CLN3-HA interaction partners in human ARPE19 retinal pigment epithelial cells grown in complete medium

ARPE19 retinal pigment epithelial cells carrying a doxycycline-inducible, HA-tagged CLN3 were grown in complete medium, and CLN3-associated proteins were isolated by anti-HA immunoprecipitation and compared with a control immunoprecipitation. CLN3 (battenin) is a multi-pass membrane protein of the Golgi and lysosomes, and its mutation causes juvenile Batten disease, a neurodegenerative lysosomal storage disorder.

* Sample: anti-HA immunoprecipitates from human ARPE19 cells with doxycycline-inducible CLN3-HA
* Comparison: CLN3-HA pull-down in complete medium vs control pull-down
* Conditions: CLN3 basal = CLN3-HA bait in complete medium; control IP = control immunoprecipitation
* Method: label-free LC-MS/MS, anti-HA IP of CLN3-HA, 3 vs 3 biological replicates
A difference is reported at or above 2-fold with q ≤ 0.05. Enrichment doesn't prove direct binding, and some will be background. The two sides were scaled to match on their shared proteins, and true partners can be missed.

Of 1123 proteins tested, 73 were enriched.

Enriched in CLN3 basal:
{"gene": "WDFY1", "name": "WD repeat and FYVE domain-containing protein 1", "fold change": "43×"}
{"gene": "PI4K2A", "name": "Phosphatidylinositol 4-kinase type 2-alpha", "fold change": "25×"}
{"gene": "RAB7A", "name": "Ras-related protein Rab-7a", "fold change": "13×"}
{"gene": "LGALS3", "name": "Galectin-3", "fold change": "9.7×"}
{"gene": "RAB1A", "name": "Ras-related protein Rab-1A", "fold change": "9.6×"}
{"gene": "LGALS1", "name": "Galectin-1", "fold change": "8.4×"}
{"gene": "TOM1", "name": "Target of Myb1 membrane trafficking protein", "fold change": "8.1×"}
{"gene": "RAP1B/RAP1BL", "name": "Ras-related protein Rap-1b", "fold change": "7.7×"}
{"gene": "RAB11A/RAB11B", "name": "Ras-related protein Rab-11A", "fold change": "6.5×"}
{"gene": "ARHGAP1", "name": "Rho GTPase-activating protein 1", "fold change": "6.3×"}
{"gene": "RAB1B/RAB1C", "name": "Ras-related protein Rab-1B", "fold change": "5.8×"}
{"gene": "GNB2", "name": "Guanine nucleotide-binding protein G(I)/G(S)/G(T) subunit beta-2", "fold change": "5.7×"}
{"gene": "RAC1/RAC3", "name": "Ras-related C3 botulinum toxin substrate 1", "fold change": "5.4×"}
{"gene": "GNB1", "name": "Guanine nucleotide-binding protein G(I)/G(S)/G(T) subunit beta-1", "fold change": "5.2×"}
{"gene": "GNG12", "name": "Guanine nucleotide-binding protein G(I)/G(S)/G(O) subunit gamma-12", "fold change": "4.5×"}
{"gene": "WDR11", "name": "WD repeat-containing protein 11", "fold change": "3.6×"}
{"gene": "RRAS2", "name": "Ras-related protein R-Ras2", "fold change": "3.5×"}
{"gene": "RAB5C", "name": "Ras-related protein Rab-5C", "fold change": "3.4×"}
{"gene": "RAB5B", "name": "Ras-related protein Rab-5B", "fold change": "3.4×"}
{"gene": "GNAI2", "name": "Guanine nucleotide-binding protein G(i) subunit alpha-2", "fold change": "3.2×"}
{"gene": "RHOC", "name": "Rho-related GTP-binding protein RhoC", "fold change": "3×"}
{"gene": "RPS17", "name": "Small ribosomal subunit protein eS17", "fold change": "3×"}
{"gene": "RPS4X", "name": "Small ribosomal subunit protein eS4, X isoform", "fold change": "3×"}
{"gene": "RPS7", "name": "Small ribosomal subunit protein eS7", "fold change": "2.9×"}
{"gene": "RPL10", "name": "Large ribosomal subunit protein uL16", "fold change": "2.8×"}
{"gene": "HLA-C", "name": "HLA class I histocompatibility antigen, C alpha chain", "fold change": "2.8×"}
{"gene": "RPS6", "name": "Small ribosomal subunit protein eS6", "fold change": "2.7×"}
{"gene": "RPL19", "name": "Large ribosomal subunit protein eL19", "fold change": "2.7×"}
{"gene": "RPL17", "name": "Large ribosomal subunit protein uL22", "fold change": "2.5×"}
{"gene": "RPL13", "name": "Large ribosomal subunit protein eL13", "fold change": "2.5×"}
{"gene": "RPL28", "name": "Large ribosomal subunit protein eL28", "fold change": "2.5×"}
{"gene": "LRP1", "name": "Prolow-density lipoprotein receptor-related protein 1", "fold change": "2.5×"}
{"gene": "RPL27A", "name": "Large ribosomal subunit protein uL15", "fold change": "2.3×"}
{"gene": "RPS16", "name": "Small ribosomal subunit protein uS9", "fold change": "2.3×"}
{"gene": "RPS26/RPS26P11", "name": "Small ribosomal subunit protein eS26", "fold change": "2.1×"}
{"gene": "RPS2", "name": "Small ribosomal subunit protein uS5", "fold change": "2.1×"}
{"gene": "LDHA", "name": "L-lactate dehydrogenase A chain", "fold change": "2.1×"}

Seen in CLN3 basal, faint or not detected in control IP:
{"symbol": "CLN3", "protein": "Battenin", "replicates detected": "3/3"}
{"symbol": "RABAC1", "protein": "Prenylated Rab acceptor protein 1", "replicates detected": "3/3"}
{"symbol": "TPD52L2", "protein": "Tumor protein D54", "replicates detected": "3/3"}
{"symbol": "SCCPDH", "protein": "Saccharopine dehydrogenase-like oxidoreductase", "replicates detected": "3/3"}
{"symbol": "STX7", "protein": "Syntaxin-7", "replicates detected": "3/3"}
{"symbol": "STX12", "protein": "Syntaxin-12", "replicates detected": "3/3"}
{"symbol": "BAZ1B", "protein": "Tyrosine-protein kinase BAZ1B", "replicates detected": "3/3"}
{"symbol": "SH3GLB1", "protein": "Endophilin-B1", "replicates detected": "3/3"}
{"symbol": "VAMP3", "protein": "Vesicle-associated membrane protein 3", "replicates detected": "3/3"}
{"symbol": "TPD52L1", "protein": "Tumor protein D53", "replicates detected": "3/3"}
{"symbol": "LGALS8", "protein": "Galectin-8", "replicates detected": "3/3"}
{"symbol": "CPD", "protein": "Carboxypeptidase D", "replicates detected": "3/3"}
{"symbol": "IGF2R", "protein": "Cation-independent mannose-6-phosphate receptor", "replicates detected": "3/3"}
{"symbol": "SNX6", "protein": "Sorting nexin-6", "replicates detected": "3/3"}
{"symbol": "RTN4", "protein": "Reticulon-4", "replicates detected": "3/3"}
{"symbol": "COMT", "protein": "Catechol O-methyltransferase", "replicates detected": "3/3"}
{"symbol": "MTMR6", "protein": "Phosphatidylinositol-3,5-bisphosphate 3-phosphatase MTMR6", "replicates detected": "3/3"}
{"symbol": "SLC15A4", "protein": "Solute carrier family 15 member 4", "replicates detected": "3/3"}
{"symbol": "SCAMP3", "protein": "Secretory carrier-associated membrane protein 3", "replicates detected": "3/3"}
{"symbol": "DTNBP1", "protein": "Dysbindin", "replicates detected": "3/3"}
{"symbol": "TBC1D23", "protein": "TBC1 domain family member 23", "replicates detected": "3/3"}
{"symbol": "BLOC1S1", "protein": "Biogenesis of lysosome-related organelles complex 1 subunit 1", "replicates detected": "3/3"}
{"symbol": "SNAPIN", "protein": "SNARE-associated protein Snapin", "replicates detected": "3/3"}
{"symbol": "BLOC1S3", "protein": "Biogenesis of lysosome-related organelles complex 1 subunit 3", "replicates detected": "3/3"}
{"symbol": "ZYG11B", "protein": "Protein zyg-11 homolog B", "replicates detected": "3/3"}
{"symbol": "TPD52", "protein": "Tumor protein D52", "replicates detected": "3/3"}
{"symbol": "BLOC1S4", "protein": "Biogenesis of lysosome-related organelles complex 1 subunit 4", "replicates detected": "3/3"}
{"symbol": "BLOC1S5", "protein": "Biogenesis of lysosome-related organelles complex 1 subunit 5", "replicates detected": "3/3"}
{"symbol": "SNX7", "protein": "Sorting nexin-7", "replicates detected": "3/3"}
{"symbol": "DSTN", "protein": "Destrin", "replicates detected": "3/3"}
{"symbol": "LDLR", "protein": "Low-density lipoprotein receptor", "replicates detected": "3/3"}
{"symbol": "GJA1", "protein": "Gap junction alpha-1 protein", "replicates detected": "3/3"}
{"symbol": "PEBP1", "protein": "Phosphatidylethanolamine-binding protein 1", "replicates detected": "3/3"}
{"symbol": "CCDC50", "protein": "Coiled-coil domain-containing protein 50", "replicates detected": "3/3"}
{"symbol": "LAMTOR4", "protein": "Ragulator complex protein LAMTOR4", "replicates detected": "3/3"}
{"symbol": "VPS45", "protein": "Vacuolar protein sorting-associated protein 45", "replicates detected": "3/3"}

The enriched proteins are dominated by endolysosomal and Golgi trafficking machinery: PI4K2A, WDFY1, the Rab GTPases RAB7A, RAB5B/C, RAB11 and RAB1, the SNAREs STX7, STX12 and VAMP3, and the cation-independent mannose-6-phosphate receptor IGF2R. The galectins LGALS1, LGALS3 and LGALS8 are also recovered. Ribosomal proteins show only modest enrichment and are likely nonspecific background.